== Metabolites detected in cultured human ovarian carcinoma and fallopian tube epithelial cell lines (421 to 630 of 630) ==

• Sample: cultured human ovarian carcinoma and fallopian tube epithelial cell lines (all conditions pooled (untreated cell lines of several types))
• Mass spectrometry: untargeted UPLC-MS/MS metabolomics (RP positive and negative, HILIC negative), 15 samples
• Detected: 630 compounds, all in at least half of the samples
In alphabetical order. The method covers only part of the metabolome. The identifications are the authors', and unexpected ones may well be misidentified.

name	seen_in
N6-Acetyllysine	15/15
N6-Carbamoylthreonyladenosine	15/15
N6-Methyladenosine	8/15
N6-Succinyladenosine	15/15
NAD+	15/15
NADH	15/15
NADPH	8/15
Nicotinamide	15/15
Nicotinamide riboside	15/15
NMN	15/15
Nonadecanoic acid	15/15
o-Cresol sulfate	12/15
O-Methylcatechol sulfate	15/15
O-Methyltyrosine	15/15
O-Sulfotyrosine	15/15
Oleic acid or Vaccenic acid	15/15
Oleoyl ethanolamide	15/15
Oleoylcholine	15/15
Ophthalmic acid	15/15
Ornithine	15/15
Orotic acid	15/15
Orotidine	15/15
p-Cresol sulfate	15/15
PA 16:0_18:1	15/15
Palmitic acid	15/15
Palmitoleic acid	15/15
Palmitoleoyl ethanolamide (tentative)	15/15
Palmitoyl ethanolamide	15/15
Palmitoylcholine	15/15
Pantetheine	15/15
Pantothenic acid	15/15
PC 16:0/16:0	15/15
PC 16:0/16:1 (tentative)	15/15
PC 16:0/18:0	15/15
PC 16:0/18:1	15/15
PC 16:0/18:2	15/15
PC 16:0/18:3 (tentative)	15/15
PC 16:0/20:4	15/15
PC 16:1_16:1 (tentative)	15/15
PC 16:1_18:1 (tentative)	15/15
PC 18:0/18:1	15/15
PC 18:0/18:2 (tentative)	15/15
PC 18:0/20:4	15/15
PC 18:1/18:2 (tentative)	15/15
PC 18:1_18:1	15/15
PC 18:2/18:2	15/15
PC 18:2/20:4 (tentative)	15/15
PC P-16:0/16:0 (tentative)	15/15
PC P-16:0/16:1 (tentative)	15/15
PC P-16:0/18:1 (tentative)	15/15
PC P-16:0/18:2 (tentative)	15/15
PC P-16:0/20:4 (tentative)	15/15
PE 16:0/16:0 (tentative)	15/15
PE 16:0/18:1	15/15
PE 16:0/18:2	15/15
PE 16:0/20:4 (tentative)	15/15
PE 16:1_16:1 (tentative)	15/15
PE 16:1_18:1 (tentative)	15/15
PE 18:0/18:1	15/15
PE 18:0/18:2 (tentative)	15/15
PE 18:0/20:4	15/15
PE 18:1/20:4 (tentative)	15/15
PE 18:1_18:1	15/15
PE P-16:0/18:1 (tentative)	15/15
PE P-16:0/18:2 (tentative)	15/15
PE P-16:0/20:4 (tentative)	15/15
PE P-18:0/18:1	15/15
PE P-18:0/18:2 (tentative)	15/15
PE P-18:0/20:4 (tentative)	15/15
Pentadecanoic acid	15/15
PG 16:0_16:0	15/15
PG 16:0_18:1	15/15
PG 18:0/18:1	15/15
PG 18:1_18:1	15/15
Phe-Ala	11/15
Phe-Gly	15/15
Phenol sulfate	15/15
Phenylacetylglycine	15/15
Phenylalanine	15/15
Phenyllactic acid	15/15
Phosphate	15/15
Phosphocholine	15/15
Phosphocreatine	10/15
Phosphoenolpyruvic acid	15/15
Phosphoethanolamine	15/15
Phosphopantetheine	15/15
Phosphothreonine	10/15
Phytosphingosine	15/15
PI 16:0/18:1 (tentative)	15/15
PI 16:0/20:4 (tentative)	15/15
PI 16:1_18:1 (tentative)	15/15
PI 18:0/18:1 (tentative)	15/15
PI 18:0/20:4	15/15
PI 18:1/20:4 (tentative)	15/15
PI 18:1_18:1	15/15
Pipecolic acid	15/15
Pro-Hyp-Pro	15/15
Proline	15/15
Prolylglycine	15/15
Propionyl-CoA	9/15
PS 16:0_18:1	15/15
PS 18:0/20:4	15/15
PS 18:0_18:1	15/15
PS 18:1_18:1	15/15
Pseudouridine	15/15
Pterin	9/15
Putrescine	15/15
Pyridoxal	15/15
Pyridoxal 5'-phosphate	15/15
Pyridoxamine	15/15
Pyridoxamine 5'-phosphate	15/15
Pyridoxine	10/15
Pyroglutamic acid	15/15
Pyroglutamine (tentative)	15/15
Pyruvic acid	15/15
Retinol	15/15
Ribitol	15/15
Ribonic acid	15/15
Ribose	15/15
Ribose 1-phosphate	15/15
Ribose 5-phosphate	15/15
Ribulose 5-phosphate or Xylulose 5-phosphate	15/15
Ribulose or Xylulose	9/15
S-Adenosylhomocysteine	15/15
S-Adenosylmethionine	15/15
S-Lactoylglutathione	12/15
S-Methylglutathione	15/15
S-Methylmethionine	10/15
S-Nitrosoglutathione	15/15
Sarcosine	9/15
Sedoheptulose	15/15
Sedoheptulose 7-phosphate	15/15
Serine	15/15
Serotonin	15/15
SM 18:0;O2/14:0 (tentative)	15/15
SM 18:0;O2/16:0 (tentative)	15/15
SM 18:0;O2/22:0 (tentative)	15/15
SM 18:1;O2/18:0	15/15
SM 18:1;O2/22:0 (tentative)	15/15
SM 18:1;O2/23:0 (tentative)	15/15
SM 18:1;O2/24:0	15/15
SM 18:2;O2/23:1 (tentative)	15/15
SM 18:2;O2/24:2 (tentative)	15/15
SM 32:1;O2 (tentative)	15/15
SM 32:2;O2 (tentative)	15/15
SM 33:2;O2 (tentative)	9/15
SM 34:1;O2	15/15
SM 34:1;O2 (tentative)	15/15
SM 34:2;O2 (tentative)	15/15
SM 35:1;O2	15/15
SM 36:0;O2 (tentative)	15/15
SM 36:2;O2	15/15
SM 37:1;O2 (tentative)	15/15
SM 38:0;O2 (tentative)	15/15
SM 38:1;O2 (tentative)	15/15
SM 38:2;O2 (tentative)	15/15
SM 39:1;O2 (tentative)	15/15
SM 40:2;O2 (tentative)	15/15
SM 40:3;O2 (tentative)	15/15
SM 41:2;O2 (tentative)	15/15
SM 42:2;O2 (tentative)	15/15
SM 42:3;O2 (tentative)	15/15
SM 43:1;O2 (tentative)	15/15
Spermidine	15/15
Sphinganine	15/15
Sphingosine	15/15
Stachydrine	15/15
Stearic acid	15/15
Stearidonic acid	9/15
Stearoyl ethanolamide	15/15
Succinic acid	15/15
Succinylcarnitine	12/15
Taurine	15/15
Thiamine	15/15
Thiamine monophosphate	9/15
Thiamine pyrophosphate	15/15
Thioproline	15/15
Threonic acid	15/15
Threonine	15/15
Threonylphenylalanine	11/15
Thymidine	15/15
Thymine	15/15
Tiglylcarnitine	15/15
TMP	15/15
trans-4-Hydroxyproline	15/15
Trigonelline	15/15
Trimethylamine N-oxide	10/15
Tryptamine	8/15
Tryptophan	15/15
Tryptophylglycine	9/15
Tyrosine	15/15
Tyrosylglycine	15/15
UDP	15/15
UDP-galactose	15/15
UDP-glucose	15/15
UDP-glucuronic acid	15/15
UDP-N-acetylgalactosamine	15/15
UDP-N-acetylglucosamine	15/15
UMP	15/15
Uracil	15/15
Uric acid	15/15
Uridine	15/15
UTP	15/15
Valine	15/15
Valylglutamine	11/15
Valylglycine	15/15
Valylleucine	15/15
Xanthine	15/15
Xanthosine	15/15
Xanthosine monophosphate	15/15